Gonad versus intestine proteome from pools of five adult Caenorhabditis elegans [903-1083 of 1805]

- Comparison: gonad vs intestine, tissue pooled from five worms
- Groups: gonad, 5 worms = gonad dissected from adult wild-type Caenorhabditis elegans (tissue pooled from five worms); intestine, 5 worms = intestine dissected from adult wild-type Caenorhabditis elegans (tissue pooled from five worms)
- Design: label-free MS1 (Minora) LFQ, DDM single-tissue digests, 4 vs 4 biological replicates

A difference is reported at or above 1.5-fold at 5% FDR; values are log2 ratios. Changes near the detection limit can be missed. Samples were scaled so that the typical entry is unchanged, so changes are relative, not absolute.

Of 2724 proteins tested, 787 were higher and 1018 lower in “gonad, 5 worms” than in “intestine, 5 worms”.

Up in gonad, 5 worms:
Nuclear Pore complex Protein (npp-4): +2.3, 4/4 agree, q=0.007; glutamine--fructose-6-phosphate transaminase (isomerizing) (gfat-2): +2.3, 4/4 agree, q=0.0007; Proteasome activator complex subunit 4 (C14C10.5): +2.2, 4/4 agree, q=0.002; Uncharacterized protein C16C10.8 (C16C10.8): +2.2, 4/4 agree, q=0.0002; Phosphatidylinositol-binding clathrin assembly protein unc-11 (unc-11): +2.2, 4/4 agree, q=0.003; Cleavage Factor IM (CFIm) homolog (cfim-2): +2.2, 4/4 agree, q=0.004; Piwi domain-containing protein (csr-1): +2.2, 4/4 agree, q=0.0003; RNA helicase (ddx-27): +2.2, 4/4 agree, q=0.0001; Matrin-type domain-containing protein (repo-1): +2.2, 4/4 agree, q=0.0008; AT hook Transcription Factor family (attf-2): +2.2, 4/4 agree, q=4e-05; Probable replication factor A 73 kDa subunit (rpa-1): +2.2, 4/4 agree, q=0.0004; Inosine-5'-monophosphate dehydrogenase (T22D1.3): +2.2, 4/4 agree, q=0.005; Probable splicing factor, arginine/serine-rich 7 (rsp-7): +2.2, 4/4 agree, q=0.007; Probable prefoldin subunit 4 (pfd-4): +2.2, 4/4 agree, q=0.003; Major sperm protein (tag-267): +2.2, 4/4 agree, q=0.001; NUC173 domain-containing protein (CELE_Y46E12BL.2): +2.2, 4/4 agree, q=8e-06; tRNA (guanine-N(7)-)-methyltransferase non-catalytic subunit (wdr-4): +2.2, 4/4 agree, q=0.008; Pre-mRNA-splicing factor 8 homolog (prp-8): +2.2, 4/4 agree, q=8e-05; Lissencephaly-1 homolog (lis-1): +2.2, 4/4 agree, q=0.003; Carrier domain-containing protein (fasn-1): +2.2, 4/4 agree, q=0.0005; U3 small nucleolar ribonucleoprotein protein MPP10 (CELE_Y75B8A.7): +2.2, 4/4 agree, q=0.0005; proline--tRNA ligase (pars-2): +2.2, 4/4 agree, q=0.004; Probable small nuclear ribonucleoprotein E (snr-6): +2.2, 4/4 agree, q=0.0004; Deoxyuridinetriphosphatase (dut-1): +2.1, 4/4 agree, q=0.01.
Aspartate aminotransferase (got-2.1): +2.1, 4/4 agree, q=5e-05; Probable U2 small nuclear ribonucleoprotein A' (mog-2): +2.1, 4/4 agree, q=9e-05; CPSF_A domain-containing protein (teg-4): +2.1, 4/4 agree, q=0.0008; Growth hormone-inducible transmembrane protein (CELE_K11H12.8): +2.1, 4/4 agree, q=0.002; P-granule-associated protein deps-1 (deps-1): +2.1, 4/4 agree, q=0.0008; ATP synthase F(0) complex subunit B1, mitochondrial (asb-1): +2.1, 4/4 agree, q=5e-05; Uncharacterized protein F10E9.4 (F10E9.4): +2.1, 4/4 agree, q=0.002; Pre-mRNA-processing factor 19 (prp-19): +2.1, 4/4 agree, q=0.003; Sjogren's syndrome/scleroderma autoantigen 1 (Autoantigen p27) (CELE_Y39A1A.3): +2.1, 4/4 agree, q=0.008; Nuclear RNA export factor 1 (nxf-1): +2.1, 4/4 agree, q=0.0007; DUF1525 domain-containing protein (CELE_D1054.10): +2.1, 4/4 agree, q=0.01; Probable small nuclear ribonucleoprotein-associated protein B (snr-2): +2.1, 4/4 agree, q=0.0007; Methyltranfer_dom domain-containing protein (C01B10.8): +2.1, 4/4 agree, q=0.0004; Fanconi anemia group I protein (CELE_D2030.3): +2.1, 4/4 agree, q=0.0003; Protein MAK16 homolog (C16A3.6): +2.1, 4/4 agree, q=0.003; RRM domain-containing protein (rnp-5): +2.1, 4/4 agree, q=0.0008; Myb-binding protein 1A-like protein (CELE_R02F2.7): +2.1, 4/4 agree, q=0.004; Nuclear pore complex protein Nup98-Nup96 (npp-10): +2.1, 4/4 agree, q=0.0001; RF_PROK_I domain-containing protein (CELE_R02F2.9): +2.1, 4/4 agree, q=0.001; Putative H/ACA ribonucleoprotein complex subunit 2-like protein (Y48A6B.3): +2.0, 4/4 agree, q=0.0001; Armadillo-type protein (CELE_Y38E10A.22): +2.0, 4/4 agree, q=0.001; Heterogeneous nuclear ribonucleoprotein K homolog (hrpk-1): +2.0, 4/4 agree, q=0.0003; Ribosomal RNA small subunit methyltransferase nep-1 (emg-1): +2.0, 4/4 agree, q=0.0002; ATP-dependent RNA helicase (C24H12.4): +2.0, 4/4 agree, q=0.0005.
SF3b1 domain-containing protein (sftb-1): +2.0, 4/4 agree, q=0.0008; Importin N-terminal domain-containing protein (imb-1): +2.0, 4/4 agree, q=0.01; Endostatin domain-containing protein (cle-1): +2.0, 4/4 agree, q=0.003; mRNA export factor rae-1 (rae-1): +2.0, 4/4 agree, q=0.01; Nucleolar complex protein 2 homolog (pro-2): +2.0, 4/4 agree, q=0.0002; Tubulin--tyrosine ligase-like protein 12 (ttll-12): +2.0, 4/4 agree, q=0.03; B3_4 domain-containing protein (CELE_Y54E10A.6): +2.0, 4/4 agree, q=0.006; RRM domain-containing protein (rbm-3.1): +2.0, 4/4 agree, q=7e-05; Myosin regulatory light chain 1 (mlc-1): +2.0, 4/4 agree, q=0.0009; Ribosome biogenesis protein NOP53 (Y39B6A.33): +2.0, 4/4 agree, q=0.0003; Pescadillo homolog (lpd-7): +2.0, 4/4 agree, q=0.0002; Protein LSM14 homolog car-1 (car-1): +2.0, 4/4 agree, q=0.0002; Regulator of microtubule dynamics protein 1 (rmd-1): +2.0, 4/4 agree, q=0.001; DUF148 domain-containing protein (CELE_T04G9.7): +2.0, 4/4 agree, q=0.0009; Sas10 domain-containing protein (CELE_T01B7.5): +2.0, 4/4 agree, q=0.001; Histone H2A (his-3): +2.0, 4/4 agree, q=4e-05; Peptidyl-prolyl cis-trans isomerase 11 (cyn-11): +2.0, 4/4 agree, q=0.009.

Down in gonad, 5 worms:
SRP54 domain-containing protein (CELE_F38A1.8): -2.9, 4/4 agree, q=8e-06; Probable methylmalonyl-CoA mutase, mitochondrial (mmcm-1): -2.9, 4/4 agree, q=3e-05; Dihydroorotate dehydrogenase (quinone), mitochondrial (dhod-1): -2.9, 4/4 agree, q=1e-05; Glycine cleavage system H protein (gcsh-2): -2.9, 4/4 agree, q=9e-06; Uncharacterized protein (CELE_R07E5.7): -2.9, 4/4 agree, q=0.0009; WD_REPEATS_REGION domain-containing protein (sec-12): -2.9, 3/3 agree, q=0.008; MAO-C-like dehydratase domain (maoc-1): -2.8, 4/4 agree, q=8e-06; Glucosidase 2 subunit beta (CELE_ZK1307.8): -2.8, 4/4 agree, q=1e-05; Cathepsin B-like cysteine proteinase 5 (cpr-5): -2.8, 4/4 agree, q=4e-05; AP-1 complex subunit gamma (apg-1): -2.8, 4/4 agree, q=0.0005; CDK5RAP3 protein homolog (cdkr-3): -2.8, 4/4 agree, q=5e-05; Serine carboxypeptidase ctsa-1.1 (ctsa-1.1): -2.8, 4/4 agree, q=1e-06; NADH dehydrogenase [ubiquinone] iron-sulfur protein 5 (nduf-5): -2.8, 4/4 agree, q=0.008; Aminomethyltransferase (gcst-1): -2.8, 4/4 agree, q=5e-06; Pyruvate carboxylase 1 (pyc-1): -2.7, 4/4 agree, q=4e-06; Cathepsin B-like cysteine proteinase 4 (cpr-4): -2.7, 4/4 agree, q=5e-05; ERGIC-53-like protein (ile-1): -2.7, 4/4 agree, q=8e-06; Vacuolar ATPase assembly protein VMA22 (CELE_F02E9.1): -2.7, 3/3 agree, q=0.0002; Protein jagunal homolog (K05C4.2): -2.7, 3/3 agree, q=0.005; COX6C domain-containing protein (cox-6c): -2.7, 4/4 agree, q=2e-05; ACB domain-containing protein (ech-4): -2.7, 4/4 agree, q=2e-05; Gut-specific cysteine proteinase (cpr-1): -2.7, 4/4 agree, q=0.0001; Protein transport protein Sec61 subunit gamma (sec-61.G): -2.7, 4/4 agree, q=0.0002; Probable ornithine aminotransferase, mitochondrial (oatr-1): -2.7, 4/4 agree, q=3e-06; Lipase_GDSL domain-containing protein (CELE_W02B12.1): -2.6, 2/2 agree, q=0.02; Probable N-acetylgalactosaminyltransferase 7 (gly-7): -2.6, 3/3 agree, q=0.0005; Sodium/potassium-transporting ATPase subunit alpha (eat-6): -2.6, 4/4 agree, q=3e-06; Ovule protein (CELE_F54C9.3): -2.6, 4/4 agree, q=0.0002.
formate--tetrahydrofolate ligase (CELE_K07E3.4): -2.6, 4/4 agree, q=2e-05; 2-oxoacid_dh domain-containing protein (dlat-2): -2.6, 4/4 agree, q=0.0001; Dihydropyrimidine dehydrogenase [NADP(+)] (dpyd-1): -2.6, 4/4 agree, q=7e-05; CUB_2 domain-containing protein (CELE_F35E12.10): -2.6, 4/4 agree, q=6e-05; ACetyl-CoA Acyltransferase 2 homolog (acaa-2): -2.6, 4/4 agree, q=6e-06; Uncharacterized protein F13E6.1 (F13E6.1): -2.6, 4/4 agree, q=9e-05; Chloride intracellular channel exl-1 (exl-1): -2.5, 4/4 agree, q=0.001; Aldedh domain-containing protein (alh-1): -2.5, 4/4 agree, q=2e-06; Ras-related protein Rab-10 (rab-10): -2.5, 4/4 agree, q=6e-05; Uncharacterized protein F07F6.4 (F07F6.4): -2.5, 4/4 agree, q=1e-05; Electron transfer flavoprotein-ubiquinone oxidoreductase, mitochondrial (let-721): -2.5, 4/4 agree, q=0.0002; Malic enzyme (men-1): -2.5, 4/4 agree, q=2e-05; Probable 3-ketoacyl-CoA thiolase (hadb-1): -2.5, 4/4 agree, q=5e-06; Eukaryotic translation initiation factor 5A-2 (iff-2): -2.5, 4/4 agree, q=1e-05; BET1 homolog (nbet-1): -2.5, 4/4 agree, q=0.001; Lipase_3 domain-containing protein (CELE_T21H3.1): -2.5, 4/4 agree, q=0.0002; COesterase domain-containing protein (cest-4): -2.5, 3/3 agree, q=0.0009; Protein transport protein Sec61 subunit beta (sec-61.b): -2.5, 4/4 agree, q=9e-06; Alpha-1,3/1,6-mannosyltransferase ALG2 (algn-2): -2.5, 4/4 agree, q=0.0002; Late endosomal/lysosomal adaptor, Mapk (MAPK) and mToR (MTOR) activator homolog (lmtr-3): -2.5, 4/4 agree, q=0.0004; MFS domain-containing protein (mct-6): -2.4, 4/4 agree, q=3e-05; Calcium-transporting ATPase (sca-1): -2.4, 4/4 agree, q=6e-06; Derlin-2 (der-2): -2.4, 2/2 agree, q=0.002; Pribosyltran_N domain-containing protein (CELE_W04G3.5): -2.4, 4/4 agree, q=7e-05; Probable glutathione S-transferase 6 (gst-6): -2.4, 4/4 agree, q=0.002; NAD-capped RNA hydrolase ndx-9 (ndx-9): -2.4, 4/4 agree, q=0.0005; L-2-hydroxyglutarate dehydrogenase, mitochondrial (Y45G12B.3): -2.4, 4/4 agree, q=0.004; Probable NADH dehydrogenase [ubiquinone] iron-sulfur protein 2, mitochondrial (gas-1): -2.4, 4/4 agree, q=6e-05.
arginine kinase (CELE_W10C8.5): -2.4, 4/4 agree, q=2e-05; Putative deoxyribose-phosphate aldolase (F09E5.3): -2.3, 4/4 agree, q=2e-05; Cathepsin Z-1 (cpz-1): -2.3, 4/4 agree, q=6e-06; Intestinal acid PHOsphatase (pho-14): -2.3, 4/4 agree, q=0.0001; Reelin domain-containing protein (C23H5.8): -2.3, 4/4 agree, q=9e-05; 2Fe-2S ferredoxin-type domain-containing protein (CELE_Y73F8A.27): -2.3, 3/3 agree, q=0.001; Adipocyte plasma membrane-associated protein (CELE_F57C2.5): -2.3, 4/4 agree, q=0.0001; Ground-like domain-containing protein (grd-5): -2.3, 4/4 agree, q=0.02; Ras-related protein Rab-2 (unc-108): -2.3, 4/4 agree, q=3e-05.

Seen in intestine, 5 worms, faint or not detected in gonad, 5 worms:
MFS domain-containing protein (mct-3): 4/4 replicates; HIT domain-containing protein (hint-3): 4/4 replicates; Steroid-phosphate phosphatase (T07F12.1): 4/4 replicates; FoP_duplication domain-containing protein (aly-1): 4/4 replicates; Alpha-(1,3)-fucosyltransferase fut-1 (fut-1): 4/4 replicates; Fibrinogen C-terminal domain-containing protein (CELE_Y43C5A.2): 4/4 replicates; K Homology domain-containing protein (fubl-3): 4/4 replicates; DOMON domain-containing protein Y73F4A.1 (Y73F4A.1): 4/4 replicates; Galectin (lec-11): 4/4 replicates; PlsC domain-containing protein (acl-4): 4/4 replicates; Guanine nucleotide-binding protein subunit alpha (egl-30): 4/4 replicates; Proton myo-inositol cotransporter hmit-1.3 (hmit-1.3): 4/4 replicates; C-type LECtin (clec-186): 4/4 replicates; COesterase domain-containing protein (cest-9.1): 4/4 replicates; C-type LECtin (clec-54): 4/4 replicates; Peptidase A1 domain-containing protein (asp-8): 4/4 replicates; Alpha-methylacyl-CoA racemase (C24A3.4): 4/4 replicates; Secretory carrier-associated membrane protein (scm-1): 4/4 replicates; Golgin-84 (C18C4.7): 4/4 replicates; Solute carrier organic anion transporter family member (CELE_Y32F6B.1): 4/4 replicates; Conserved oligomeric Golgi complex subunit 6 (cogc-6): 4/4 replicates; PH domain-containing protein (obr-3): 4/4 replicates; PLD phosphodiesterase domain-containing protein (CELE_Y51A2D.13): 4/4 replicates; Protein YIPF (CELE_W02D9.2): 4/4 replicates; Alpha/beta hydrolase fold-3 domain-containing protein (CELE_F16F9.4): 4/4 replicates; Protein transport protein sec-16A.1 (sec-16A.1): 4/4 replicates; Hyphal_reg_CWP domain-containing protein (CELE_K11H12.3): 4/4 replicates.
Lipase (lipl-7): 4/4 replicates; Chromo domain-containing protein cec-1 (cec-1): 4/4 replicates; Patterned Expression Site (pes-4): 4/4 replicates; Alpha-(1,6)-fucosyltransferase (fut-8): 4/4 replicates; Cdc-42 Related Protein (crp-1): 4/4 replicates; Vesicle transport protein (sftd-3): 4/4 replicates; MOSC domain-containing protein (CELE_F53E10.1): 4/4 replicates; SLC (SoLute Carrier) homolog (slc-30a5): 4/4 replicates; ACB domain-containing protein (maa-1): 4/4 replicates; MARVEL domain-containing protein (C14A4.6): 4/4 replicates; Endoplasmic Reticulum-Golgi Intermediate compartment (ergi-2): 4/4 replicates; PINc domain-containing protein (smg-6): 4/4 replicates; Myotactin form B (let-805): 4/4 replicates; G protein, Subunit Alpha (gsa-1): 4/4 replicates; DeHydrogenases, Short chain (CELE_E04F6.15): 4/4 replicates; Exocyst complex component 2 (sec-5): 4/4 replicates; Metal transporter cnnm-2 (cnnm-2): 4/4 replicates; SUN domain-containing protein (suco-1): 4/4 replicates; Nucleoside-diphosphatase uda-1 (uda-1): 4/4 replicates; Alpha-1,6-mannosyl-glycoprotein 2-beta-N-acetylglucosaminyltransferase (C16D9.4): 4/4 replicates; Ras-related protein Rab-33 (rab-33): 4/4 replicates; Ras-related protein Rab-14 (rab-14): 4/4 replicates; Carboxylic ester hydrolase (cest-3): 4/4 replicates; J domain-containing protein (dnj-14): 4/4 replicates.